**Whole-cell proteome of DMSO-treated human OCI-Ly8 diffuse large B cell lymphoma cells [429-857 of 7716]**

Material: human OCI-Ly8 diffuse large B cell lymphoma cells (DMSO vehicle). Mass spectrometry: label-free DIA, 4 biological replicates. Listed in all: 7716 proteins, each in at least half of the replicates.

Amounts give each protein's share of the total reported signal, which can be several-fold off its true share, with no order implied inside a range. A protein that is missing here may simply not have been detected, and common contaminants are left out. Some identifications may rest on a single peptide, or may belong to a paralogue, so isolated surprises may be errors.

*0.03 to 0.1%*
AARS1 (Alanine--tRNA ligase, cytoplasmic); ACADM (Medium-chain specific acyl-CoA dehydrogenase, mitochondrial); ACAT1 (Acetyl-CoA acetyltransferase, mitochondrial); ACTR3 (Actin-related protein 3); ALDH18A1 (Delta-1-pyrroline-5-carboxylate synthase); ANXA2 (Annexin A2); APEX1 (DNA repair nuclease/redox regulator APEX1); API5 (Apoptosis inhibitor 5); ARPC1B (Actin-related protein 2/3 complex subunit 1B); ARPC2 (Actin-related protein 2/3 complex subunit 2); ARPC4 (Actin-related protein 2/3 complex subunit 4).
ATAD3B (ATPase family AAA domain-containing protein 3B); ATP1A1 (Sodium/potassium-transporting ATPase subunit alpha-1); ATP5F1E/ATP5F1EP2 (ATP synthase F(1) complex subunit epsilon, mitochondrial); BAG2 (BAG family molecular chaperone regulator 2); BLVRB (Flavin reductase (NADPH)); BZW1 (eIF5-mimic protein 2); CALU (Calumenin); CAND1 (Cullin-associated NEDD8-dissociated protein 1); CHORDC1 (Cysteine and histidine-rich domain-containing protein 1); COPB1 (Coatomer subunit beta); CORO1C (Coronin-1C).
CSNK2A1 (Casein kinase II subunit alpha); CSTB (Cystatin-B); CXCR4 (C-X-C chemokine receptor type 4); DEK (Protein DEK); DLAT (Dihydrolipoyllysine-residue acetyltransferase component of pyruvate dehydrogenase complex, mitochondrial); DLD (Dihydrolipoyl dehydrogenase, mitochondrial); DLST (Dihydrolipoyllysine-residue succinyltransferase component of 2-oxoglutarate dehydrogenase complex, mitochondrial); DUT (Deoxyuridine 5'-triphosphate nucleotidohydrolase, mitochondrial); DYNC1H1 (Cytoplasmic dynein 1 heavy chain 1); ECH1 (Delta(3,5)-Delta(2,4)-dienoyl-CoA isomerase, mitochondrial); EIF1AX (Eukaryotic translation initiation factor 1A, X-chromosomal).
EIF2S2 (Eukaryotic translation initiation factor 2 subunit 2); EIF3G (Eukaryotic translation initiation factor 3 subunit G); EIF3H (Eukaryotic translation initiation factor 3 subunit H); EIF4G1 (Eukaryotic translation initiation factor 4 gamma 1); ELOB (Elongin-B); ETFA (Electron transfer flavoprotein subunit alpha, mitochondrial); FERMT3 (Fermitin family homolog 3); FKBP4 (Peptidyl-prolyl cis-trans isomerase FKBP4); FUS (RNA-binding protein FUS); G3BP2 (Ras GTPase-activating protein-binding protein 2); GLUD1 (Glutamate dehydrogenase 1, mitochondrial).
GMFG (Glia maturation factor gamma); GNB1 (Guanine nucleotide-binding protein G(I)/G(S)/G(T) subunit beta-1); GSS (Glutathione synthetase); GTF2I (General transcription factor II-I); HADHA (Trifunctional enzyme subunit alpha, mitochondrial); HLA-B (HLA class I histocompatibility antigen, B alpha chain); HMOX2 (Heme oxygenase 2); HNRNPR (Heterogeneous nuclear ribonucleoprotein R); HNRNPUL2 (Heterogeneous nuclear ribonucleoprotein U-like protein 2); HSP90AB2P (Putative heat shock protein HSP 90-beta 2); HYOU1 (Hypoxia up-regulated protein 1).
IFIH1 (Interferon-induced helicase C domain-containing protein 1); IMMT (MICOS complex subunit MIC60); IPO5 (Importin-5); KHSRP (Far upstream element-binding protein 2); KRAS (GTPase KRas); LRRC59 (Leucine-rich repeat-containing protein 59); LUC7L2 (Putative RNA-binding protein Luc7-like 2); MAPRE1 (Microtubule-associated protein RP/EB family member 1); MARCKSL1 (MARCKS-related protein); MCM6 (DNA replication licensing factor MCM6); MDH1 (Malate dehydrogenase, cytoplasmic).
MTA1 (Metastasis-associated protein MTA1); NAA50 (N-alpha-acetyltransferase 50); NACA (Nascent polypeptide-associated complex subunit alpha, muscle-specific form); NAT10 (RNA cytidine acetyltransferase); NOLC1 (Nucleolar and coiled-body phosphoprotein 1); NUDT21 (Cleavage and polyadenylation specificity factor subunit 5); PGM1 (Phosphoglucomutase-1); PPA1 (Inorganic pyrophosphatase); PPP5C (Serine/threonine-protein phosphatase 5); PRDX6 (Peroxiredoxin-6); PRKDC (DNA-dependent protein kinase catalytic subunit).
PSMB4 (Proteasome subunit beta type-4); PSMB5 (Proteasome subunit beta type-5); PSMB6 (Proteasome subunit beta type-6); PSMB7 (Proteasome subunit beta type-7); PSMD3 (26S proteasome non-ATPase regulatory subunit 3); PSME1 (Proteasome activator complex subunit 1); PSME3 (Proteasome activator complex subunit 3); RAB11B (Ras-related protein Rab-11B); RAB7A (Ras-related protein Rab-7a); RAC1 (Ras-related C3 botulinum toxin substrate 1); RALY (RNA-binding protein Raly).
RBBP4 (Histone-binding protein RBBP4); RPA1 (Replication protein A 70 kDa DNA-binding subunit); RPL37 (Large ribosomal subunit protein eL37); RTCB (RNA-splicing ligase RtcB homolog); RTN3 (Reticulon-3); SARS1 (Serine--tRNA ligase, cytoplasmic); SH3BGRL3 (SH3 domain-binding glutamic acid-rich-like protein 3); SLC29A1 (Equilibrative nucleoside transporter 1); SLIRP (SRA stem-loop-interacting RNA-binding protein, mitochondrial); SNRNP70 (U1 small nuclear ribonucleoprotein 70 kDa); SNRPB (Small nuclear ribonucleoprotein-associated proteins B and B').
SNRPE (Small nuclear ribonucleoprotein E); SRSF5 (Serine/arginine-rich splicing factor 5); SSRP1 (FACT complex subunit SSRP1); ST13 (Hsc70-interacting protein); STRAP (Serine-threonine kinase receptor-associated protein); SWAP70 (Switch-associated protein 70); TAF15 (TATA-binding protein-associated factor 2N); TARDBP (TAR DNA-binding protein 43); TCL1A (T-cell leukemia/lymphoma protein 1A); TFRC (Transferrin receptor protein 1); TMA7 (Translation machinery-associated protein 7).
TPR (Nucleoprotein TPR); TSN (Translin); TXNDC17 (Thioredoxin domain-containing protein 17); UBE2I (SUMO-conjugating enzyme UBC9); UBL4A (Ubiquitin-like protein 4A); UQCRC2 (Cytochrome b-c1 complex subunit 2, mitochondrial); USP14 (Ubiquitin carboxyl-terminal hydrolase 14); VAMP8 (Vesicle-associated membrane protein 8); XRCC6 (X-ray repair cross-complementing protein 6); YARS1 (Tyrosine--tRNA ligase, cytoplasmic); ZC3H15 (Zinc finger CCCH domain-containing protein 15).

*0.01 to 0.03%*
ABHD14B (Putative protein-lysine deacylase ABHD14B); ACAA2 (3-ketoacyl-CoA thiolase, mitochondrial); ACACA (Acetyl-CoA carboxylase 1); ACAD9 (Complex I assembly factor ACAD9, mitochondrial); ACTR1A (Alpha-centractin); ADAR (Double-stranded RNA-specific adenosine deaminase); AHSA1 (Activator of 90 kDa heat shock protein ATPase homolog 1); AIFM2 (Ferroptosis suppressor protein 1); AIMP1 (Aminoacyl tRNA synthase complex-interacting multifunctional protein 1); AIMP2 (Aminoacyl tRNA synthase complex-interacting multifunctional protein 2); AK2 (Adenylate kinase 2, mitochondrial); ANXA6 (Annexin A6); ANXA7 (Annexin A7); AP1B1 (AP-1 complex subunit beta-1); AP2A1 (AP-2 complex subunit alpha-1); ARF4 (ADP-ribosylation factor 4); ARHGAP25 (Rho GTPase-activating protein 25); ARL8B (ADP-ribosylation factor-like protein 8B); ARPC3 (Actin-related protein 2/3 complex subunit 3); ASF1B (Histone chaperone ASF1B); ASNS (Asparagine synthetase [glutamine-hydrolyzing]); ATP1B3 (Sodium/potassium-transporting ATPase subunit beta-3); ATP5IF1 (ATPase inhibitor, mitochondrial); ATP5PD (ATP synthase peripheral stalk subunit d, mitochondrial); B2M (Beta-2-microglobulin); BCAP31 (B-cell receptor-associated protein 31).
BCLAF1 (Bcl-2-associated transcription factor 1); BSG (Basigin); BTF3 (Transcription factor BTF3); BUB3 (Mitotic checkpoint protein BUB3); CAD (Multifunctional protein CAD); CAPRIN1 (Caprin-1); CAPZA1 (F-actin-capping protein subunit alpha-1); CAPZB (F-actin-capping protein subunit beta); CARD11 (Caspase recruitment domain-containing protein 11); CARHSP1 (Calcium-regulated heat-stable protein 1); CBX5 (Chromobox protein homolog 5); CELF1 (CUGBP Elav-like family member 1); CHD4 (Chromodomain-helicase-DNA-binding protein 4); CHTOP (Chromatin target of PRMT1 protein); CIAPIN1 (Anamorsin); CLIC4 (Chloride intracellular channel protein 4); CLNS1A (Methylosome subunit pICln); CLTA (Clathrin light chain A); COPG1 (Coatomer subunit gamma-1); COX15 (Heme A synthase COX15); COX5A (Cytochrome c oxidase subunit 5A, mitochondrial); CPSF6 (Cleavage and polyadenylation specificity factor subunit 6); CRLF3 (Cytokine receptor-like factor 3); CRYZ (Quinone oxidoreductase); CSDE1 (Cold shock domain-containing protein E1); CSE1L (Exportin-2).
CSK (Tyrosine-protein kinase CSK); CTPS1 (CTP synthase 1); CYCS (Cytochrome c); DARS1 (Aspartate--tRNA ligase, cytoplasmic); DAZAP1 (DAZ-associated protein 1); DCTPP1 (dCTP pyrophosphatase 1); DDB1 (DNA damage-binding protein 1); DDOST (Dolichyl-diphosphooligosaccharide--protein glycosyltransferase 48 kDa subunit); DDT (D-dopachrome decarboxylase); DDX1 (ATP-dependent RNA helicase DDX1); DDX17 (Probable ATP-dependent RNA helicase DDX17); DDX18 (ATP-dependent RNA helicase DDX18); DDX19A (ATP-dependent RNA helicase DDX19A); DDX6 (Probable ATP-dependent RNA helicase DDX6); DHCR7 (7-dehydrocholesterol reductase); DHFR (Dihydrofolate reductase); DHX15 (ATP-dependent RNA helicase DHX15); DNAJC8 (DnaJ homolog subfamily C member 8); DNMT1 (DNA (cytosine-5)-methyltransferase 1); DPP3 (Dipeptidyl peptidase 3); DYNLL1 (Dynein light chain 1, cytoplasmic); EDF1 (Endothelial differentiation-related factor 1); EHD1 (EH domain-containing protein 1); EIF2S1 (Eukaryotic translation initiation factor 2 subunit 1); EIF3A (Eukaryotic translation initiation factor 3 subunit A); EIF3C (Eukaryotic translation initiation factor 3 subunit C).
EIF3D (Eukaryotic translation initiation factor 3 subunit D); EIF3E (Eukaryotic translation initiation factor 3 subunit E); EIF4B (Eukaryotic translation initiation factor 4B); EIF4E (Eukaryotic translation initiation factor 4E); EIF5B (Eukaryotic translation initiation factor 5B); EIF6 (Eukaryotic translation initiation factor 6); ELAC2 (Zinc phosphodiesterase ELAC protein 2); ERP29 (Endoplasmic reticulum resident protein 29); ERP44 (Endoplasmic reticulum resident protein 44); ESD (S-formylglutathione hydrolase); EWSR1 (RNA-binding protein EWS); FAF1 (FAS-associated factor 1); FARSB (Phenylalanine--tRNA ligase beta subunit); FDPS (Farnesyl pyrophosphate synthase); FTH1 (Ferritin heavy chain); G6PD (Glucose-6-phosphate 1-dehydrogenase); GABARAPL2 (Gamma-aminobutyric acid receptor-associated protein-like 2); GLO1 (Lactoylglutathione lyase); GLRX3 (Glutaredoxin-3); GLS (Glutaminase kidney isoform, mitochondrial); GM2A (Ganglioside GM2 activator); GNAI2 (Guanine nucleotide-binding protein G(i) subunit alpha-2); GNAS (Guanine nucleotide-binding protein G(s) subunit alpha isoforms short); GNE (Bifunctional UDP-N-acetylglucosamine 2-epimerase/N-acetylmannosamine kinase); GRB2 (Growth factor receptor-bound protein 2); HADH (Hydroxyacyl-coenzyme A dehydrogenase, mitochondrial).
HADHB (Trifunctional enzyme subunit beta, mitochondrial); HDAC2 (Histone deacetylase 2); HDGF (Hepatoma-derived growth factor); HDLBP (Vigilin); HK1 (Hexokinase-1); HK2 (Hexokinase-2); HLA-DPA1 (HLA class II histocompatibility antigen, DP alpha 1 chain); HNRNPA0 (Heterogeneous nuclear ribonucleoprotein A0); HNRNPDL (Heterogeneous nuclear ribonucleoprotein D-like); HNRNPH3 (Heterogeneous nuclear ribonucleoprotein H3); HNRNPUL1 (Heterogeneous nuclear ribonucleoprotein U-like protein 1); HSD17B10 (3-hydroxyacyl-CoA dehydrogenase type-2); HSD17B12 (Very-long-chain 3-oxoacyl-CoA reductase); HSPH1 (Heat shock protein 105 kDa); IARS1 (Isoleucine--tRNA ligase, cytoplasmic); IDH1 (Isocitrate dehydrogenase [NADP] cytoplasmic); IFI30 (Gamma-interferon-inducible lysosomal thiol reductase); IGF2BP3 (Insulin-like growth factor 2 mRNA-binding protein 3); ILK (Scaffold protein ILK); IPO7 (Importin-7); JPT1 (Jupiter microtubule associated homolog 1); KARS1 (Lysine--tRNA ligase); KPNA2 (Importin subunit alpha-1); LAMP2 (Lysosome-associated membrane glycoprotein 2); LASP1 (LIM and SH3 domain protein 1); LGALS9 (Galectin-9).
LSM14A (Protein LSM14 homolog A); LSM6 (U6 snRNA-associated Sm-like protein LSm6); LSM8 (U6 snRNA-associated Sm-like protein LSm8); LTA4H (Leukotriene A-4 hydrolase); LYN (Tyrosine-protein kinase Lyn); LYPLA1 (Acyl-protein thioesterase 1); MACROH2A1 (Core histone macro-H2A.1); MAD2L1 (Mitotic spindle assembly checkpoint protein MAD2A); MANF (Mesencephalic astrocyte-derived neurotrophic factor); MARS1 (Methionine--tRNA ligase, cytoplasmic); MCM3 (DNA replication licensing factor MCM3); ME2 (NAD-dependent malic enzyme, mitochondrial); MRPL11 (Large ribosomal subunit protein uL11m); MS4A1 (B-lymphocyte antigen CD20); MSH2 (DNA mismatch repair protein Msh2); MTCH2 (Mitochondrial carrier homolog 2); MTHFD2 (Bifunctional methylenetetrahydrofolate dehydrogenase/cyclohydrolase, mitochondrial); MYBBP1A (Myb-binding protein 1A); MYCBP2 (E3 ubiquitin-protein ligase MYCBP2); MYDGF (Myeloid-derived growth factor); MYL1/MYL3 (Myosin light chain 1/3, skeletal muscle isoform); MYL12B/MYL12A (Myosin regulatory light chain 12B); NANS (N-acetylneuraminate-9-phosphate synthase); NARS1 (Asparagine--tRNA ligase, cytoplasmic); NDUFA10 (NADH dehydrogenase [ubiquinone] 1 alpha subcomplex subunit 10, mitochondrial); NFKB1 (Nuclear factor NF-kappa-B p105 subunit).
NOP2 (28S rRNA (cytosine(4447)-C(5))-methyltransferase); NOP56 (Nucleolar protein 56); NOP58 (Nucleolar protein 58); NPEPPS (Puromycin-sensitive aminopeptidase); NPM3 (Nucleoplasmin-3); NSF (Vesicle-fusing ATPase); NUDT1 (Oxidized purine nucleoside triphosphate hydrolase); NUMA1 (Nuclear mitotic apparatus protein 1); NUP210 (Nuclear pore membrane glycoprotein 210); NUP93 (Nuclear pore complex protein Nup93); NUTF2 (Nuclear transport factor 2); OLA1 (Obg-like ATPase 1); OTUB1 (Ubiquitin thioesterase OTUB1); PAK2 (Serine/threonine-protein kinase PAK 2); PCNP (PEST proteolytic signal-containing nuclear protein); PDAP1 (28 kDa heat- and acid-stable phosphoprotein); PDCD5 (Programmed cell death protein 5); PDCD6IP (Programmed cell death 6-interacting protein); PDHA1 (Pyruvate dehydrogenase E1 component subunit alpha, somatic form, mitochondrial); PEG10 (Retrotransposon-derived protein PEG10); PES1 (Pescadillo homolog); PFDN2 (Prefoldin subunit 2); PFKP (ATP-dependent 6-phosphofructokinase, platelet type); PGAM5 (Serine/threonine-protein phosphatase PGAM5, mitochondrial); PHF5A (PHD finger-like domain-containing protein 5A); PLEC (Plectin).
PLIN3 (Perilipin-3); PNN (Pinin); PNP (Purine nucleoside phosphorylase); PPM1G (Protein phosphatase 1G); PPP2R1A (Serine/threonine-protein phosphatase 2A 65 kDa regulatory subunit A alpha isoform); PPP6C (Serine/threonine-protein phosphatase 6 catalytic subunit); PRDX5 (Peroxiredoxin-5, mitochondrial); PRPS1 (Ribose-phosphate pyrophosphokinase 1); PSIP1 (PC4 and SFRS1-interacting protein); PSMB10 (Proteasome subunit beta type-10); PSMB2 (Proteasome subunit beta type-2); PSMB3 (Proteasome subunit beta type-3); PSMB8 (Proteasome subunit beta type-8); PSMB9 (Proteasome subunit beta type-9); PSMC2 (26S proteasome regulatory subunit 7); PSMC3 (26S proteasome regulatory subunit 6A); PSMC4 (26S proteasome regulatory subunit 6B); PSMC5 (26S proteasome regulatory subunit 8); PSMC6 (26S proteasome regulatory subunit 10B); PSMD1 (26S proteasome non-ATPase regulatory subunit 1); PSMD11 (26S proteasome non-ATPase regulatory subunit 11); PSMD13 (26S proteasome non-ATPase regulatory subunit 13); PSMD6 (26S proteasome non-ATPase regulatory subunit 6); PSMD7 (26S proteasome non-ATPase regulatory subunit 7); QARS1 (Glutamine--tRNA ligase); RAB14 (Ras-related protein Rab-14).
RAB35 (Ras-related protein Rab-35); RAB5C (Ras-related protein Rab-5C); RABL6 (Rab-like protein 6); RAD23B (UV excision repair protein RAD23 homolog B); RAE1 (mRNA export factor RAE1); RANGAP1 (Ran GTPase-activating protein 1); RARS1 (Arginine--tRNA ligase, cytoplasmic); RBM4B (RNA-binding protein 4B); RCC1 (Regulator of chromosome condensation); RNASEH2B (Ribonuclease H2 subunit B); RNF20 (E3 ubiquitin-protein ligase BRE1A); RPA2 (Replication protein A 32 kDa subunit); RPF2 (Ribosome production factor 2 homolog); RPL38 (Large ribosomal subunit protein eL38); RPN2 (Dolichyl-diphosphooligosaccharide--protein glycosyltransferase subunit 2); RPS12 (Small ribosomal subunit protein eS12); RPS27A (Ubiquitin-ribosomal protein eS31 fusion protein); RPS29 (Small ribosomal subunit protein uS14); RRM1 (Ribonucleoside-diphosphate reductase large subunit); RRM2 (Ribonucleoside-diphosphate reductase subunit M2); RRP12 (RRP12-like protein); RTRAF (RNA transcription, translation and transport factor protein); RUVBL1 (RuvB-like 1); SAE1 (SUMO-activating enzyme subunit 1); SAR1A (Small COPII coat GTPase SAR1A); SARNP (SAP domain-containing ribonucleoprotein).
SEC61A1 (Protein transport protein Sec61 subunit alpha isoform 1); SEC61B (Protein transport protein Sec61 subunit beta); SELENOH (Selenoprotein H); SEPTIN2 (Septin-2); SEPTIN6 (Septin-6); SEPTIN8 (Septin-8); SERPINB1 (Leukocyte elastase inhibitor); SF1 (Splicing factor 1); SF3A1 (Splicing factor 3A subunit 1); SF3A2 (Splicing factor 3A subunit 2); SF3A3 (Splicing factor 3A subunit 3); SF3B1 (Splicing factor 3B subunit 1); SF3B2 (Splicing factor 3B subunit 2); SF3B3 (Splicing factor 3B subunit 3); SF3B6 (Splicing factor 3B subunit 6); SKP1 (S-phase kinase-associated protein 1); SLC16A1 (Monocarboxylate transporter 1); SLC22A8 (Organic anion transporter 3); SLC25A1 (Tricarboxylate transport protein, mitochondrial); SLC7A5 (Large neutral amino acids transporter small subunit 1); SMARCA5 (SWI/SNF-related matrix-associated actin-dependent regulator of chromatin subfamily A member 5); SMARCC1 (SWI/SNF complex subunit SMARCC1); SMC4 (Structural maintenance of chromosomes protein 4); SNRNP200 (U5 small nuclear ribonucleoprotein 200 kDa helicase); SNRNP40 (U5 small nuclear ribonucleoprotein 40 kDa protein); SNRPA (U1 small nuclear ribonucleoprotein A).
SNRPA1 (U2 small nuclear ribonucleoprotein A'); SNU13 (NHP2-like protein 1); SPTAN1 (Spectrin alpha chain, non-erythrocytic 1); SRM (Spermidine synthase); SRP72 (Signal recognition particle subunit SRP72); SRRM1 (Serine/arginine repetitive matrix protein 1); SRRT (Serrate RNA effector molecule homolog); SRSF10 (Serine/arginine-rich splicing factor 10); SRSF9 (Serine/arginine-rich splicing factor 9); SSB (Lupus La protein); STIM1 (Stromal interaction molecule 1); SUCLG1 (Succinate--CoA ligase [ADP/GDP-forming] subunit alpha, mitochondrial); SUGT1 (Protein SGT1 homolog); SUMO1 (Small ubiquitin-related modifier 1); TARS1 (Threonine--tRNA ligase 1, cytoplasmic); TBC1D9B (TBC1 domain family member 9B); TBCA (Tubulin-specific chaperone A); TCEA1 (Transcription elongation factor A protein 1); THOP1 (Thimet oligopeptidase); TIMM44 (Mitochondrial import inner membrane translocase subunit TIM44); TMX1 (Thioredoxin-related transmembrane protein 1); TNPO1 (Transportin-1); TOP1 (DNA topoisomerase 1); TP53 (Cellular tumor antigen p53); TRA2A (Transformer-2 protein homolog alpha); TRAP1 (Heat shock protein 75 kDa, mitochondrial).
TRIR (Telomerase RNA component interacting RNase); TTC1 (Tetratricopeptide repeat protein 1); TXNL1 (Thioredoxin-like protein 1); TXNRD1 (Thioredoxin reductase 1, cytoplasmic); TYMS (Thymidylate synthase); U2AF1 (Splicing factor U2AF 35 kDa subunit); UBAP2L (Ubiquitin-associated protein 2-like); UBE2D3 (Ubiquitin-conjugating enzyme E2 D3); UBL5 (Ubiquitin-like protein 5); UGP2 (UTP--glucose-1-phosphate uridylyltransferase); UMPS (Uridine 5'-monophosphate synthase); UQCRFS1 (Cytochrome b-c1 complex subunit Rieske, mitochondrial); UTP20 (Small subunit processome component 20 homolog); VAPB (Vesicle-associated membrane protein-associated protein B/C); VARS1 (Valine--tRNA ligase); VBP1 (Prefoldin subunit 3); VPS35 (Vacuolar protein sorting-associated protein 35); WARS1 (Tryptophan--tRNA ligase, cytoplasmic); XPO1 (Exportin-1); XPO5 (Exportin-5); YBX1 (Y-box-binding protein 1); ZNF207 (BUB3-interacting and GLEBS motif-containing protein ZNF207).